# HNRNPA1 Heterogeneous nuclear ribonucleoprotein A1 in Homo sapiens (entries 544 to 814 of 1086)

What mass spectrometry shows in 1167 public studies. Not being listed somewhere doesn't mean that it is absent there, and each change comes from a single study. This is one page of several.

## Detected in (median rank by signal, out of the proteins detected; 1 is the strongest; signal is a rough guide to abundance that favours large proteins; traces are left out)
brainstem [#500 of 4000 (1 study)]
hair shaft [#170 of 440 (3 studies, 70 to 230)]
anus [#410 of 2600 (1 study)]
premotor cortex [#490 of 3700 (1 study)]
synovial fibroblasts [#380 of 2200 (3 studies, 94 to 540)]
THP-1 macrophages (Homo sapiens with Vaccinia virus) [#700 of 7200 (1 study)]
coronary artery [#250 of 880 (1 study)]
subcutaneous adipose tissue [#580 of 4800 (2 studies, 560 to 600)]
olfactory bulb [#490 of 3300 (1 study)]
kidney tubulointerstitium [#720 of 6800 (1 study)]
occipital cortex [#540 of 3800 (1 study)]
pleura [#660 of 5500 (1 study)]
articular cartilage [#220 of 630 (3 studies, 200 to 940)]
thyroid [#400 of 2000 (2 studies, 200 to 610)]
right atrium [#640 of 5200 (1 study)]
dermal microvascular endothelial cells [#730 of 6700 (2 studies, 42 to 1400)]
skeletal muscle myotubes [#520 of 3300 (1 study)]
U-87 MG cells [#670 of 5400 (2 studies, 3 to 1300)]
cartilage [#230 of 620 (1 study)]
glomeruli [#260 of 790 (3 studies, 170 to 310)]
fibroblastic foci [#500 of 2700 (1 study)]
uterine fluid [#470 of 2400 (1 study)]
carotid artery [#450 of 2200 (1 study)]
carotid atherosclerotic plaque [#540 of 3000 (2 studies, 430 to 640)]
macrophages [#610 of 3600 (2 studies, 340 to 870)]
MRC-5 cells (Homo sapiens with Simian adenovirus Y25 with Severe acute respiratory syndrome coronavirus 2) [#770 of 5900 (1 study)]
germinal vesicle oocytes [#790 of 6000 (1 study)]
gingival crevicular fluid (Homo sapiens with microbial community) [#510 of 2500 (1 study)]
ocular surface [#420 of 1600 (1 study)]
meninges [#550 of 2800 (2 studies, 500 to 600)]
MRC-5 cells [#820 of 5900 (1 study)]
frontal cortex [#670 of 3900 (4 studies, 460 to 1700)]
infrarenal aorta [#520 of 2300 (1 study)]
parietal cortex [#650 of 3700 (1 study)]
mitral valve [#590 of 3000 (1 study)]
gingival crevicular fluid [#320 of 880 (1 study)]
pancreatic neuroendocrine neoplasm [#910 of 7000 (1 study)]
entorhinal cortex [#760 of 4800 (1 study)]
adipocytes [#680 of 3700 (2 studies, 400 to 950)]
bronchoalveolar lavage fluid [#500 of 2000 (3 studies, 420 to 780)]
skin fibroblasts [#810 of 5000 (4 studies, 240 to 2300)]
brain [#720 of 3800 (3 studies, 52 to 820)]
hippocampus [#760 of 4200 (3 studies, 450 to 990)]
follicular fluid [#370 of 980 (1 study)]
skeletal muscle interstitial fluid [#240 of 380 (1 study)]
iris [#640 of 2800 (1 study)]
K029A cells [#1000 of 6600 (1 study)]
appendix [#550 of 2000 (1 study)]
gastric tumor tissue [#480 of 1500 (1 study)]
left ventricle myocardium [#660 of 2800 (1 study)]
surgical drain fluid [#520 of 1700 (1 study)]
decidua [#550 of 1900 (1 study)]
exocrine pancreas [#970 of 5800 (2 studies, 200 to 1800)]
lymph node perfusate [#490 of 1500 (1 study)]
sputum [#300 of 530 (1 study)]
infected red blood cells (Plasmodium falciparum with Homo sapiens) [#580 of 1900 (1 study)]
gastric tumor tissue immune cells [#540 of 1600 (1 study)]
temporal lobe [#820 of 3800 (1 study)]
myocardium [#710 of 2800 (1 study)]
leukocytes [#400 of 880 (1 study)]
tear fluid [#650 of 2400 (5 studies, 390 to 740)]
cervical squamous cell carcinoma cells [#1100 of 6300 (1 study)]
interventricular septum [#1000 of 5400 (1 study)]
blood serum [#430 of 980 (2 studies, 390 to 470)]
SNU-475 cells [#440 of 1000 (1 study)]
nasal mucosa [#690 of 2400 (2 studies, 260 to 1100)]
tumor [#1100 of 6200 (1 study)]
urinary bladder [#790 of 3100 (2 studies, 92 to 1500)]
mural thrombus [#600 of 1700 (1 study)]
differentiated neural progenitor cells [#1100 of 5900 (1 study)]
bile [#660 of 2000 (2 studies, 420 to 900)]
heart [#870 of 3500 (4 studies, 200 to 1100)]
substantia nigra [#1100 of 5000 (2 studies, 550 to 1600)]
liver spheroids [#570 of 1500 (1 study)]
sural nerve [#480 of 920 (1 study)]
seminal vesicle [#690 of 1800 (1 study)]
drain fluid [#630 of 1500 (1 study)]
CA1 region of hippocampus [#1200 of 5300 (1 study)]
skeletal muscle fibers [#690 of 1700 (4 studies, 600 to 1100)]
saliva [#580 of 1200 (1 study)]
lens [#550 of 980 (1 study)]
skeletal muscle [#830 of 2300 (12 studies, middle half 740 to 910)]
type 1 skeletal muscle fibers [#760 of 1900 (1 study)]
medulla oblongata [#950 of 2900 (1 study)]
aortic valve [#1100 of 3800 (1 study)]
white matter [#880 of 2500 (4 studies, 280 to 1400)]
type 2 skeletal muscle fibers [#790 of 1900 (1 study)]
ACH-3P cells [#940 of 2600 (1 study)]
motor cortex [#1000 of 3000 (1 study)]
prefrontal cortex [#1800 of 8500 (1 study)]
limbal epithelial stem cells [#1300 of 4100 (1 study)]
perirhinal cortex [#1500 of 4900 (1 study)]
dental plaque (microbial community with Homo sapiens) [#1100 of 2500 (1 study)]
heart left ventricle [#1300 of 3100 (3 studies, 790 to 2900)]
gastric tumor stroma [#990 of 1500 (1 study)]
amniotic fluid [#1100 of 1700 (2 studies)]
oocytes [#1300 of 1900 (1 study)]
sperm [#2700 of 6300 (2 studies, 2000 to 3400)]
synovial membrane [#4700 of 7000 (1 study)]

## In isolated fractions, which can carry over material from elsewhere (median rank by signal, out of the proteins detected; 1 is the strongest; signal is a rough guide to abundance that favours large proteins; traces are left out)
IMR-90 cells, soluble fraction [#2 of 7100 (1 study)]
HAP1 cells, nucleus [#2 of 2400 (1 study)]
HEK293 cells, chromatin [#3 of 4500 (1 study)]
IMR-90 cells, insoluble fraction [#6 of 7300 (1 study)]
Caco-2 cells, culture medium [#8 of 2200 (1 study)]
HL-60 cells, nucleus [#7 of 1300 (1 study)]
HEK293F cells, nucleus [#16 of 5100 (1 study)]
MDA-MB-231 cells, nucleus [#16 of 4600 (1 study)]
U2OS cells, nucleus [#14 of 2300 (2 studies, 13 to 14)]
NGP cells, plasma membrane [#22 of 5500 (1 study)]
kidney organoids, extracellular matrix [#18 of 3500 (1 study)]
A549 cells, nucleus [#16 of 1500 (1 study)]
HCT116 cells, nucleus [#25 of 3100 (4 studies, 21 to 69)]
coronary artery endothelial cells, nucleus [#16 of 1200 (1 study)]
rhabdomyosarcoma cells, membranes [#32 of 4500 (1 study)]
fetal cortex cerebroids, soluble ECM fraction [#27 of 2800 (1 study)]
kidney organoids, cellular fraction [#34 of 4100 (1 study)]
LoVo cells, culture medium [#25 of 2100 (1 study)]
RPE1 cells, chromatin [#40 of 4600 (1 study)]
KU812 cells, RNA-binding proteome [#22 of 1400 (1 study)]
glioblastoma cells, mitochondria-associated membranes [#53 of 7500 (1 study)]
MEG-01 cells, secretome [#30 of 2300 (1 study)]
fetal cortex cerebroids, cellular CHAPS-soluble fraction [#33 of 2700 (1 study)]
KG-1a cells, SMA-resistant membranes [#33 of 2700 (1 study)]
HCT116 cells, culture medium [#32 of 2400 (1 study)]
HEK293T cells, microsomes [#53 of 6400 (1 study)]
NCCIT cells, membranes [#39 of 3400 (1 study)]
H522 cells, culture medium [#24 of 1300 (1 study)]
fibroblasts, nucleus (Homo sapiens with Murine respirovirus) [#58 of 6600 (1 study)]
THP-1 macrophages, culture medium [#15 of 430 (1 study)]
engineered vascular tissue, soluble extract [#67 of 8100 (1 study)]
fibroblasts, nucleus [#65 of 6600 (1 study)]
COLO 205 cells, culture medium [#38 of 2200 (1 study)]
HL-60 cells, SMA-resistant membranes [#30 of 1400 (1 study)]
H1975 cells, culture medium [#28 of 1200 (1 study)]
HT-29 cells, culture medium [#38 of 2200 (1 study)]
engineered vascular tissue, ECM-enriched extract (guanidine) [#77 of 7800 (1 study)]
RPE-1 cells, culture medium [#10 of 130 (1 study)]
iPSC-derived cardiac fibroblast matrix, decellularized extracellular matrix [#70 of 5700 (1 study)]
breast cancer bone metastatic cells, Dact1 condensates [#32 of 1100 (1 study)]
H2228 cells, culture medium [#36 of 1300 (1 study)]
H1650 cells, culture medium [#27 of 730 (1 study)]
cerebral cortex, sarkosyl-insoluble fraction [#43 of 1800 (1 study)]
SW480 cells, culture medium [#48 of 2200 (1 study)]
K562 cells, NP-40-soluble fraction [#77 of 5400 (1 study)]
BLaER1 cells, chromatin [#74 of 4800 (1 study)]
SW1573 cells, culture medium [#34 of 970 (1 study)]
retina, lysis buffer extract [#73 of 4400 (1 study)]
foreskin fibroblasts, nucleus [#74 of 4500 (1 study)]
RPE1 cells, DNA-protein cross-links [#53 of 2200 (1 study)]
HNSCC cell lines, culture medium [#63 of 3000 (1 study)]
Expi293F cells, extracellular vesicles [#62 of 2900 (1 study)]
breast cancer cell lines, culture medium [#47 of 1500 (1 study)]
HD-MB03 cells, nucleus [#60 of 2200 (1 study)]
granulosa cells, culture medium [#12 of 85 (1 study)]
spinal microtissues, culture medium [#39 of 830 (1 study)]
PNT2 cells, membranes [#77 of 3000 (1 study)]
NALM-6 cells, SMA-resistant membranes [#34 of 580 (1 study)]
K562 cells, lysosomes [#89 of 3700 (1 study)]
HEK293T cells, culture medium [#61 of 1600 (1 study)]
brain microvascular endothelial cells, culture medium [#64 of 1700 (1 study)]
JEG-3 cells, extracellular vesicles (Homo sapiens with Zika virus) [#63 of 1600 (1 study)]
neuroblastoma tumoroids, culture medium [#57 of 1200 (1 study)]
iPSC-derived cortical neurons, insoluble fraction [#94 of 3200 (1 study)]
H69AR cells, membranes [#48 of 830 (1 study)]
SK-BR-3 cells, membranes [#84 of 2500 (1 study)]
HIPEC cells, extracellular vesicles (Homo sapiens with Human betaherpesvirus 5) [#81 of 2300 (1 study)]
retina, RIPA buffer extract [#120 of 4600 (1 study)]
LN-308 cells, culture medium [#56 of 1100 (1 study)]
H1703 cells, culture medium [#57 of 1100 (1 study)]
NCI-H358 tumoroids, extracellular matrix extract [#88 of 2500 (1 study)]
glioblastoma cells, culture medium [#85 of 2300 (1 study)]
LoVo cells, extracellular vesicles [#82 of 2000 (1 study)]
HCT116 cells, extracellular vesicles [#80 of 1800 (1 study)]
NCI-H358 cells in decellularized lung scaffold, extracellular matrix extract (Homo sapiens with Rattus norvegicus) [#100 of 3000 (1 study)]
colorectal cancer cell lines, culture medium [#120 of 4100 (1 study)]
C-33 A cells, cytoplasm [#96 of 2300 (1 study)]
pancreatic cancer cell lines, nucleus [#110 of 2800 (1 study)]
SiHa cells, cytoplasm [#98 of 2200 (1 study)]
dental pulp stem cells, culture medium [#100 of 2300 (1 study)]
brain, sarkosyl-insoluble fraction [#110 of 2500 (1 study)]
tumoroids, culture medium [#62 of 760 (1 study)]
lung cancer cell lines, culture medium [#140 of 4100 (1 study)]
foreskin fibroblasts, cytoplasm [#170 of 5900 (1 study)]
brain microvascular endothelial cells, extracellular vesicles [#110 of 2200 (2 studies, 70 to 140)]
iPSC-derived cardiomyocytes, culture medium [#90 of 1500 (1 study)]
induced pluripotent stem cells, culture medium [#95 of 1600 (1 study)]
3D bone model, culture medium [#120 of 2300 (1 study)]
A549 cells, culture medium [#140 of 2900 (2 studies, 90 to 180)]
SH-SY5Y cells, plasma membrane [#180 of 4600 (1 study)]
brain white matter, myelin [#180 of 4600 (1 study)]
JEG-3 cells, extracellular vesicles [#110 of 1600 (1 study)]
K562 cells, SMA-resistant membranes [#75 of 710 (1 study)]
myotubes, culture medium [#140 of 2500 (1 study)]
MDA-MB-231 cells, cytosol [#180 of 4200 (1 study)]
pancreatic cancer cell lines, culture medium [#160 of 2900 (2 studies, 120 to 200)]
WI-26 fibroblasts, culture medium [#130 of 2000 (1 study)]
HIPEC cells, extracellular vesicles [#140 of 2200 (1 study)]
HCC4018 cells, culture medium [#110 of 1500 (1 study)]
Jurkat cells, SMA-resistant membranes [#120 of 1500 (1 study)]
HEK293F cells, cytoplasm [#230 of 5700 (1 study)]
KM12L4a cells, culture medium [#160 of 2700 (1 study)]
keratinocytes, culture medium [#110 of 1200 (1 study)]
stem cells from human exfoliated deciduous teeth, culture medium [#160 of 2100 (1 study)]
PC-3 cells, extracellular vesicles [#170 of 2300 (2 studies, 110 to 230)]
NLF cells, plasma membrane [#240 of 4300 (1 study)]
NCI-H2081 cells, culture medium [#140 of 1400 (1 study)]
Jurkat cells, extracellular vesicles [#250 of 4100 (2 studies, 200 to 300)]
bone marrow mesenchymal stromal cells, culture medium [#180 of 1900 (1 study)]
BJ fibroblasts, protein aggregates [#160 of 1500 (1 study)]
colorectal cancer organoids, culture medium [#250 of 3700 (1 study)]
induced pluripotent stem cells, mitochondria-enriched membranes [#240 of 3300 (1 study)]
HBEC34-KT cells, culture medium [#160 of 1400 (1 study)]
cancer-associated fibroblasts, culture medium [#270 of 4100 (1 study)]
keratinocytes, integrin adhesion complexes [#170 of 1500 (1 study)]
HCT116 cells, mitochondria [#240 of 2700 (1 study)]
Huh7 cells, nucleus [#300 of 4200 (1 study)]
pancreatic cells, culture medium [#89 of 370 (1 study)]
stomach, ultrafiltrate fraction (<10 kDa) [#95 of 410 (1 study)]
K562 cells, lysosomal insoluble fraction [#280 of 3600 (1 study)]
MM.1S cells, cell surface [#260 of 2900 (1 study)]
HT-29 cells, extracellular vesicles [#230 of 2300 (1 study)]
MCF7 cells, extracellular vesicles [#250 of 2600 (1 study)]
Kelly cells, culture medium [#130 of 690 (1 study)]
HEK293T cells, polyG inclusions [#110 of 520 (1 study)]
COLO 205 cells, extracellular vesicles [#230 of 2100 (1 study)]
A549 cells, early endosomes (Homo sapiens with Influenza A virus) [#430 of 7400 (1 study)]
MDA-MB-231 cells, membranes [#330 of 4300 (1 study)]
HEK293 cells, mitochondria [#270 of 2900 (5 studies, 150 to 480)]
HEK293 cells, culture medium [#260 of 2500 (1 study)]
NB-19 cells, culture medium [#140 of 750 (1 study)]
LNCaP cells, extracellular vesicles [#320 of 3800 (1 study)]
neutrophils, neutrophil extracellular traps [#130 of 640 (1 study)]
neutrophils, cytosol [#200 of 1500 (1 study)]
HEK293 cells, soluble fraction [#350 of 4300 (1 study)]
IMR-5 cells, plasma membrane [#360 of 4500 (1 study)]
16HBE14o- cells, extracellular vesicles [#160 of 830 (1 study)]
adipose-derived mesenchymal stromal cells, culture medium [#170 of 880 (3 studies, 160 to 240)]
skin, cellular extract [#220 of 1500 (1 study)]
HCT116 cells, membranes [#320 of 3100 (2 studies, 48 to 590)]
pancreatic cancer cell lines, cell surface [#350 of 3600 (1 study)]
HBEC3-KT cells, culture medium [#130 of 460 (1 study)]
fetal cortex cerebroids, insoluble extracellular matrix fraction [#310 of 2500 (1 study)]
dermis, salt-extractable matrix [#160 of 640 (1 study)]
MOLM-13 cells, mitochondria [#290 of 2100 (1 study)]
AMO-1 cells, cell surface [#370 of 3400 (1 study)]
primary NK cells, extracellular vesicles [#270 of 1700 (1 study)]
PLB-985 cells, extracellular vesicles [#250 of 1500 (1 study)]
A549 cells, late endosomes (Homo sapiens with Influenza A virus) [#560 of 7200 (1 study)]
SW480 cells, extracellular vesicles [#270 of 1600 (2 studies, 170 to 360)]
frontal cortex, sarkosyl-insoluble fraction [#190 of 720 (1 study)]
PLB-985 cells, extracellular vesicles (Homo sapiens with Aspergillus fumigatus) [#280 of 1500 (1 study)]
Caco-2 cells, extracellular vesicles [#290 of 1700 (1 study)]
SK-N-BE(2)-C cells, plasma membrane [#510 of 4900 (1 study)]
HUVEC, extracellular vesicles (Homo sapiens with Zika virus) [#190 of 660 (1 study)]
HEK293 cells, polysome fractions 9-10 [#410 of 2900 (1 study)]
HEK293T cells, mitochondria [#410 of 2800 (2 studies, 300 to 520)]
H3255 cells, culture medium [#230 of 840 (1 study)]
NBL-S cells, plasma membrane [#550 of 4800 (1 study)]
HCC4006 cells, culture medium [#230 of 850 (1 study)]
HCT116 cells, cytoplasm [#440 of 3000 (2 studies, 350 to 530)]
nasal epithelial cells, mucus [#510 of 4000 (1 study)]
lung, soluble fraction [#380 of 2300 (1 study)]
HCC4011 cells, culture medium [#240 of 850 (1 study)]
lung, insoluble fraction [#310 of 1400 (1 study)]
substantia nigra pars compacta, neuromelanin granules [#290 of 1200 (1 study)]
bronchial epithelial cells, mucus [#530 of 4000 (1 study)]
fibroblasts, organelles [#690 of 6700 (1 study)]
SK-N-AS cells, plasma membrane [#560 of 4400 (1 study)]
kidney tubulointerstitium, extracellular matrix-enriched fraction [#350 of 1500 (1 study)]
Ewing sarcoma xenograft tumors, plasma membrane (Homo sapiens with Mus musculus) [#380 of 1800 (1 study)]
MDA-MB-231 cells, culture medium [#410 of 2000 (3 studies, 40 to 580)]